== Detergent-insoluble protein fraction of human HEK293T cells [1-385 of 5396] ==

Human HEK293T cells were lysed in a buffer containing 1% Triton X-100 and 150 mM KCl. After cell debris was removed by a low-speed spin, the material that pelleted at 20,000 × g was washed and dissolved in SDS to give the insoluble fraction. Wild-type cells and CRISPR-engineered cells lacking RPL41 are pooled here. RPL41 is the smallest ribosomal protein and forms an intersubunit bridge near the decoding centre.

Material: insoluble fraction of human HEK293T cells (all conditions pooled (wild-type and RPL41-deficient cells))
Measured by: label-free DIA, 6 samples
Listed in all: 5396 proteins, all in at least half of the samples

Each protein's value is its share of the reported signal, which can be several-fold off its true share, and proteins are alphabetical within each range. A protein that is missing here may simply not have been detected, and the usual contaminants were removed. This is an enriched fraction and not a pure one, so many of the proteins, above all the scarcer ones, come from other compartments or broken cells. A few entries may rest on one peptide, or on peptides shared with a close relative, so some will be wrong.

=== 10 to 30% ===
H1-2	annotated in: nucleus and chromosome
H4C1	annotated in: nucleus and chromosome

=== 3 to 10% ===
H2BC12/H2BC5/H2BC4/…	annotated in: nucleus and chromosome
H2BC26	annotated in: nucleus and chromosome
NPM1	annotated in: nucleus and nucleolus

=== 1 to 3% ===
ACTG1	annotated in: cytoplasm and cytoskeleton
H1-4	annotated in: nucleus and chromosome
H2AC20/H2AC18	annotated in: nucleus and chromosome
HNRNPA1	annotated in: nucleus and cytoplasm
HNRNPA2B1	annotated in: nucleus and nucleoplasm
HNRNPC	annotated in: nucleus
RPS27A	annotated in: cytoplasm and nucleus
VIM	annotated in: cytoplasm and cytoskeleton

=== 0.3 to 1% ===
DHX9	annotated in: nucleus and nucleoplasm
HNRNPM	annotated in: nucleus and nucleolus
HNRNPU	annotated in: nucleus and chromosome
MACROH2A1	annotated in: nucleus and chromosome
RBMX	annotated in: nucleus
RPL13A	annotated in: cytoplasm
RPL27A	annotated in: cytoplasm
RPS14	annotated in: cytoplasm and nucleus
RPS16	annotated in: cytoplasm and nucleus
RPS25	annotated in: cytoplasm
RPS3	annotated in: cytoplasm and nucleus
RPS6	annotated in: cytoplasm and nucleus

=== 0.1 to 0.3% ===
BCLAF1	annotated in: cytoplasm and nucleus
DDX21	annotated in: nucleus and nucleolus
DDX5	annotated in: nucleus and nucleolus
DHX57
EEF1A1	annotated in: cytoplasm and nucleus
EIF4A3	annotated in: nucleus and cytoplasm
ERH	annotated in: nucleus
FAU	annotated in: cytoplasm and nucleus
FBL	annotated in: nucleus and nucleolus
H1-0	annotated in: nucleus and chromosome
H3C1/H3-3A/H3C15	annotated in: nucleus and chromosome
HNRNPA3	annotated in: nucleus
HNRNPAB	annotated in: nucleus and cytoplasm
HNRNPL	annotated in: nucleus and nucleoplasm
HSP90AB1	annotated in: cytoplasm and melanosome
ILF2	annotated in: nucleus and nucleolus
ILF3	annotated in: nucleus and nucleolus
LMNB1	annotated in: nucleus
MYO1B
NAT10	annotated in: nucleus and nucleolus
NCL	annotated in: nucleus and nucleolus
NOP58	annotated in: nucleus and nucleolus
PABPC1	annotated in: cytoplasm and stress granule
PRPF19	annotated in: nucleus and nucleoplasm
RPL10A	annotated in: cytoplasm
RPL12	annotated in: cytoplasm
RPL13	annotated in: cytoplasm
RPL14	annotated in: cytoplasm
RPL15	annotated in: cytoplasm
RPL22	annotated in: cytoplasm
RPL26	annotated in: cytoplasm
RPL3	annotated in: nucleus and nucleolus
RPL30	annotated in: cytoplasm
RPL35	annotated in: cytoplasm
RPL38	annotated in: cytoplasm
RPL4	annotated in: cytoplasm
RPL6	annotated in: cytoplasm and cytosol
RPL7	annotated in: cytoplasm
RPL7A	annotated in: cytoplasm
RPL9	annotated in: cytoplasm
RPLP0	annotated in: nucleus and cytoplasm
RPLP2
RPS10	annotated in: cytoplasm and nucleus
RPS12	annotated in: cytoplasm and nucleus
RPS18	annotated in: cytoplasm
RPS19	annotated in: cytoplasm and nucleus
RPS2	annotated in: cytoplasm and nucleus
RPS23	annotated in: cytoplasm and cytosol
RPS3A	annotated in: cytoplasm and nucleus
RPS7	annotated in: cytoplasm and cytoskeleton
RPS9	annotated in: cytoplasm and nucleus
RPSA	annotated in: cell membrane and cytoplasm
RSL1D1	annotated in: nucleus and nucleolus
SERBP1	annotated in: cytoplasm and nucleus
SLC25A5	annotated in: mitochondrion and membrane
SNRPD1	annotated in: cytoplasm and cytosol
SRSF1	annotated in: cytoplasm and nucleus
SRSF3	annotated in: nucleus and cytoplasm
SRSF4	annotated in: nucleus
TUBA1C	annotated in: cytoplasm and cytoskeleton
TUBB	annotated in: cytoplasm and cytoskeleton

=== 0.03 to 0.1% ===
ACIN1	annotated in: nucleus and nucleoplasm
ACTA2	annotated in: cytoplasm and cytoskeleton
ADAR	annotated in: cytoplasm and nucleus
ALDH18A1	annotated in: mitochondrion
ALYREF	annotated in: nucleus and cytoplasm
ATP5F1A	annotated in: mitochondrion and cell membrane
ATP5F1B	annotated in: mitochondrion
ATP6V1G1	annotated in: apical cell membrane
BAZ1B	annotated in: nucleus
BLM	annotated in: nucleus
BOP1	annotated in: nucleus and nucleolus
BRIX1	annotated in: nucleus and nucleolus
CAPRIN1	annotated in: cytoplasm and cytoplasmic ribonucleoprotein granule
CHTOP	annotated in: nucleus and nucleolus
CS	annotated in: mitochondrion
DDX17	annotated in: nucleus and nucleolus
DDX27	annotated in: nucleus and nucleolus
DDX3X	annotated in: cell membrane and nucleus
DEK	annotated in: nucleus
DHX30	annotated in: cytoplasm and mitochondrion
DNTTIP2	annotated in: nucleus and nucleolus
EBNA1BP2	annotated in: nucleus and nucleolus
EEF2	annotated in: cytoplasm and nucleus
EFTUD2	annotated in: nucleus
ELAVL1	annotated in: cytoplasm and nucleus
EMG1	annotated in: nucleus and nucleolus
FMR1	annotated in: cytoplasm and cytoplasmic ribonucleoprotein granule
FTSJ3	annotated in: nucleus and nucleolus
GNL3	annotated in: nucleus and nucleolus
GTPBP4	annotated in: nucleus and nucleolus
H1-3	annotated in: nucleus and chromosome
H2AZ1/H2AZ2	annotated in: nucleus and chromosome
H2BK1	annotated in: chromosome and nucleus
HADHB	annotated in: mitochondrion and endoplasmic reticulum
HEATR1	annotated in: nucleus and nucleolus
HMGA1	annotated in: nucleus and chromosome
HNRNPD	annotated in: nucleus and cytoplasm
HNRNPDL	annotated in: nucleus and cytoplasm
HNRNPH1	annotated in: nucleus and nucleoplasm
HNRNPH3	annotated in: nucleus
HNRNPK	annotated in: cytoplasm and nucleus
HNRNPR	annotated in: nucleus and microsome
HNRNPUL2	annotated in: nucleus
HP1BP3	annotated in: nucleus and chromosome
HSPA1A/HSPA1B	annotated in: cytoplasm and nucleus
HSPA5	annotated in: endoplasmic reticulum and melanosome
HSPA8	annotated in: cytoplasm and melanosome
HSPD1	annotated in: mitochondrion
IGF2BP1	annotated in: nucleus and cytoplasm
IMPDH2	annotated in: cytoplasm and nucleus
INA
IRS4	annotated in: cell membrane
KHDRBS1	annotated in: nucleus and cytoplasm
KMT2A	annotated in: nucleus
KPNB1	annotated in: cytoplasm and nucleus
KRT8	annotated in: cytoplasm and nucleus
LMNB2	annotated in: nucleus
MACROH2A2	annotated in: nucleus and chromosome
MATR3	annotated in: nucleus
MCM4	annotated in: nucleus and chromosome
MKI67	annotated in: chromosome and nucleus
MRTO4	annotated in: nucleus and nucleolus
MYBBP1A	annotated in: cytoplasm and nucleus
NIFK	annotated in: nucleus and nucleolus
NOC2L	annotated in: nucleus and nucleoplasm
NOLC1	annotated in: nucleus and nucleolus
NOP10	annotated in: nucleus and nucleolus
NOP2	annotated in: nucleus and nucleolus
NOP56	annotated in: nucleus and nucleolus
NUMA1	annotated in: nucleus and nucleoplasm
PABPC4	annotated in: cytoplasm
PARP1	annotated in: chromosome and nucleus
PFN1	annotated in: cytoplasm and cytoskeleton
PGAM5	annotated in: mitochondrion
PHB2	annotated in: mitochondrion and cytoplasm
PHGDH
PLEC	annotated in: cytoplasm and cytoskeleton
PLEKHG3	annotated in: cytoplasm and cytoskeleton
PPIA	annotated in: cytoplasm and secreted
PPP1CA	annotated in: cytoplasm and nucleus
PPP1CB	annotated in: cytoplasm and nucleus
PRPF8	annotated in: nucleus
PTBP1	annotated in: nucleus
RAB1B	annotated in: cytoplasm and membrane
RACK1	annotated in: cell membrane and cytoplasm
RALY	annotated in: nucleus
RBM14	annotated in: nucleus and nucleolus
RBM25	annotated in: nucleus and cytoplasm
RBM3	annotated in: nucleus and cytoplasm
RBM34	annotated in: nucleus and nucleolus
RPL17	annotated in: cytoplasm
RPL18	annotated in: cytoplasm and cytosol
RPL23	annotated in: cytoplasm
RPL23A	annotated in: cytoplasm and nucleus
RPL24	annotated in: cytoplasm
RPL27	annotated in: cytoplasm and cytosol
RPL28	annotated in: cytoplasm
RPL29	annotated in: cytoplasm
RPL35A	annotated in: cytoplasm
RPL36	annotated in: cytoplasm and cytosol
RPL5	annotated in: cytoplasm and nucleus
RPL8	annotated in: cytoplasm
RPS13	annotated in: cytoplasm and nucleus
RPS15A	annotated in: cytoplasm and nucleus
RPS20	annotated in: cytoplasm
RPS21	annotated in: cytoplasm and cytosol
RPS27	annotated in: cytoplasm and nucleus
RPS28	annotated in: cytoplasm and cytosol
RPS4X	annotated in: cytoplasm and nucleus
RPS8	annotated in: cytoplasm and membrane
RRP1B	annotated in: nucleus and nucleolus
RRP9	annotated in: nucleus and nucleolus
SAFB2	annotated in: cytoplasm and nucleus
SF3B1	annotated in: nucleus
SF3B3	annotated in: nucleus
SHMT2	annotated in: mitochondrion and cytoplasm
SLC25A4	annotated in: mitochondrion and membrane
SLC25A6	annotated in: mitochondrion and membrane
SMARCA5	annotated in: nucleus and chromosome
SNRPD2	annotated in: cytoplasm and cytosol
SNRPD3	annotated in: cytoplasm and cytosol
SNRPE	annotated in: cytoplasm and cytosol
SNU13	annotated in: nucleus and nucleolus
SON	annotated in: nucleus
SRRM2	annotated in: nucleus
SRSF7	annotated in: nucleus and cytoplasm
SRSF9	annotated in: nucleus
SYNCRIP	annotated in: cytoplasm and microsome
TASOR2
TBL1XR1	annotated in: nucleus
TFAM	annotated in: mitochondrion
THRAP3	annotated in: nucleus and nucleoplasm
TOP1	annotated in: nucleus and nucleolus
TOP2A	annotated in: cytoplasm and nucleus
TP53	annotated in: cytoplasm and nucleus
TRA2B	annotated in: nucleus
TRIP13
TUBB4A	annotated in: cytoplasm and cytoskeleton
TUBB4B	annotated in: cytoplasm and cytoskeleton
UPF1	annotated in: cytoplasm and p-body
UTP14A	annotated in: nucleus and nucleolus
WDR12	annotated in: nucleus and nucleolus
WDR3	annotated in: nucleus and nucleolus
XRCC5	annotated in: nucleus and nucleolus
ZNF326	annotated in: nucleus

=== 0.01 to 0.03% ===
AATF	annotated in: nucleus and nucleolus
AHCTF1	annotated in: cytoplasm and nucleus
ARF4	annotated in: Golgi and membrane
ATP5F1C	annotated in: mitochondrion
BYSL	annotated in: cytoplasm and nucleus
CANX	annotated in: endoplasmic reticulum and mitochondrion
CBX5	annotated in: nucleus and chromosome
CCDC86	annotated in: nucleus and chromosome
CCT3	annotated in: cytoplasm
CCT4	annotated in: cytoplasm and melanosome
CEBPZ	annotated in: nucleus
CHD4	annotated in: nucleus and cytoplasm
CKAP2	annotated in: cytoplasm and cytoskeleton
CKB	annotated in: cytoplasm and cytosol
CLTC	annotated in: cytoplasmic vesicle membrane and membrane
CORO1C	annotated in: cell membrane and cell projection
CUL5	annotated in: nucleus
DCAF13	annotated in: nucleus and nucleolus
DDX18	annotated in: nucleus and nucleolus
DDX31	annotated in: nucleus and nucleolus
DDX39B	annotated in: nucleus and cytoplasm
DDX47	annotated in: nucleus and nucleolus
DDX50	annotated in: nucleus and nucleolus
DDX52	annotated in: nucleus and nucleolus
DDX56	annotated in: nucleus and nucleolus
DHX15	annotated in: nucleus and nucleolus
DKC1	annotated in: nucleus and nucleolus
DSG2	annotated in: cell membrane and cell junction
DSP	annotated in: cell junction and desmosome
EIF3F	annotated in: cytoplasm
EIF3L	annotated in: cytoplasm
EIF4A1	annotated in: cytoplasm and perinuclear region
FASN	annotated in: cytoplasm and melanosome
FUS	annotated in: nucleus
GALNT2	annotated in: Golgi and secreted
GAPDH	annotated in: cytoplasm and cytosol
GLYR1	annotated in: nucleus and chromosome
GNA13	annotated in: cell membrane and melanosome
GRSF1	annotated in: mitochondrion and cytoplasm
GRWD1	annotated in: nucleus and nucleolus
HADHA	annotated in: mitochondrion
HCFC2	annotated in: cytoplasm and nucleus
HNRNPA0	annotated in: nucleus
HSP90AA1	annotated in: nucleus and cytoplasm
HSP90B1	annotated in: endoplasmic reticulum and sarcoplasmic reticulum lumen
HSPA9	annotated in: mitochondrion and nucleus
IARS2	annotated in: mitochondrion
INCENP	annotated in: nucleus and chromosome
KIF20B	annotated in: nucleus and cytoplasm
KPNA2	annotated in: cytoplasm and nucleus
KRR1	annotated in: nucleus and nucleolus
LARP1	annotated in: cytoplasm and cytoplasmic granule
LRPPRC	annotated in: mitochondrion and nucleus
MAGOH	annotated in: nucleus and cytoplasm
MCM3	annotated in: nucleus and chromosome
MCM5	annotated in: nucleus and chromosome
MEN1	annotated in: nucleus
MPHOSPH10	annotated in: nucleus and nucleolus
MPHOSPH8	annotated in: nucleus and chromosome
MRPS17	annotated in: mitochondrion
NAA10	annotated in: cytoplasm and nucleus
NAP1L1	annotated in: nucleus and melanosome
NEFM	annotated in: cytoplasm and cytoskeleton
NHP2	annotated in: nucleus and nucleolus
NIP7	annotated in: nucleus and nucleolus
NKRF	annotated in: nucleus and nucleolus
NOC3L	annotated in: nucleus and nucleolus
NOP14	annotated in: nucleus and nucleolus
NPM3	annotated in: nucleus and nucleolus
PABPN1	annotated in: nucleus and cytoplasm
PCBP2	annotated in: nucleus and cytoplasm
PDCD11	annotated in: nucleus and nucleolus
PDIA3	annotated in: endoplasmic reticulum and melanosome
PES1	annotated in: nucleus and nucleolus
PITRM1	annotated in: mitochondrion
PKM	annotated in: cytoplasm and nucleus
PNN	annotated in: nucleus and cell junction
POLDIP3	annotated in: nucleus and cytoplasm
PPAN	annotated in: nucleus and nucleolus
PPIB	annotated in: virion and endoplasmic reticulum
PPIL1	annotated in: nucleus
PPP2R1A	annotated in: cytoplasm and nucleus
PRDX1	annotated in: cytoplasm and melanosome
PRKDC	annotated in: nucleus and nucleolus
PRPF40A	annotated in: nucleus
PRPF6	annotated in: nucleus and nucleoplasm
RAB7A	annotated in: cytoplasmic vesicle and phagosome membrane
RACGAP1	annotated in: nucleus and cytoplasm
RALYL
RAN	annotated in: nucleus and cytoplasm
RANBP2	annotated in: nucleus and nuclear pore complex
RBM28	annotated in: nucleus and nucleolus
RBM8A	annotated in: nucleus and cytoplasm
RNPS1	annotated in: nucleus and cytoplasm
RPA1	annotated in: nucleus and pml body
RPF2	annotated in: nucleus and nucleolus
RPL10	annotated in: cytoplasm
RPL18A	annotated in: cytoplasm
RPL21	annotated in: cytoplasm and cytosol
RPL7L1
RPS11	annotated in: cytoplasm and nucleus
RPS17	annotated in: cytoplasm and nucleus
RPS24	annotated in: cytoplasm and nucleus
RRAGB/RRAGA	annotated in: cytoplasm and lysosome
RRP1	annotated in: nucleus and nucleolus
RRP12	annotated in: nucleus and nucleolus
RRP7A	annotated in: nucleus and nucleolus
RRS1	annotated in: nucleus and nucleolus
RSL24D1	annotated in: nucleus and nucleolus
SAFB	annotated in: nucleus
SARNP	annotated in: nucleus
SF3A1	annotated in: nucleus
SF3A2	annotated in: nucleus
SF3B2	annotated in: nucleus
SF3B6	annotated in: nucleus
SFPQ	annotated in: nucleus and cytoplasm
SLC25A3	annotated in: mitochondrion
SMC1A	annotated in: nucleus and chromosome
SMC3	annotated in: nucleus and chromosome
SMU1	annotated in: cytoplasm and nucleus
SNRNP200	annotated in: nucleus
SNRNP40	annotated in: nucleus
SNRPA1	annotated in: nucleus
SRP68	annotated in: cytoplasm and nucleus
SRSF6	annotated in: nucleus
STAU1	annotated in: cytoplasm and rough endoplasmic reticulum
SURF6	annotated in: nucleus and nucleoplasm
SYNE1	annotated in: nucleus and cytoplasm
TCOF1	annotated in: nucleus and nucleolus
TEX10	annotated in: nucleus and nucleoplasm
TOP2B	annotated in: nucleus and nucleolus
TP53BP1	annotated in: nucleus and chromosome
TPM1	annotated in: cytoplasm and cytoskeleton
TRMT10C	annotated in: mitochondrion
TUFM	annotated in: mitochondrion
UBTF	annotated in: nucleus and nucleolus
UCHL5	annotated in: cytoplasm and nucleus
USP24
USP39	annotated in: nucleus
UTP11	annotated in: nucleus and nucleolus
UTP15	annotated in: nucleus and nucleolus
UTP20	annotated in: nucleus and nucleolus
UTP6	annotated in: nucleus and nucleolus
VDAC1	annotated in: mitochondrion and cell membrane
WDR36	annotated in: nucleus and nucleolus
WDR43	annotated in: nucleus and nucleolus
WDR75	annotated in: nucleus and nucleolus
XRCC6	annotated in: nucleus and chromosome
XRN2	annotated in: nucleus and nucleolus
YBX3	annotated in: cytoplasm and nucleus
YWHAE	annotated in: nucleus and cytoplasm
ZC3H11A	annotated in: nucleus
ZC3HAV1	annotated in: cytoplasm and nucleus
ZFR	annotated in: nucleus and cytoplasm

Histones (H4, H1.2, H2B) lead the list, followed by nucleophosmin, hnRNP proteins and many ribosomal proteins, with vimentin also prominent. This fits a pellet made largely of chromatin, ribonucleoprotein particles and intermediate filaments. The fraction is defined by how it was spun down, so it is more than a collection of misfolded or aggregated proteins.